Title: Sus scrofa LOC100624788 (UDP-glucuronosyltransferase)

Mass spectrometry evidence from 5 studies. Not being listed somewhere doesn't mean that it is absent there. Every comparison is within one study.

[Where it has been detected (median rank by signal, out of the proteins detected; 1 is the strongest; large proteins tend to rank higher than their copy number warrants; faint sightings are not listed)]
* liver [#970 of 3700 (2 studies, 330 to 1600)]
* pancreas [#1500 of 6000 (1 study)]

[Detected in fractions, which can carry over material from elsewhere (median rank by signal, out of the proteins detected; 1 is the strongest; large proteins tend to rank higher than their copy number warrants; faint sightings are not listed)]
* liver, microsomes [#220 of 1800 (1 study)]
* liver, microsomes [#420 of 1600 (1 study)]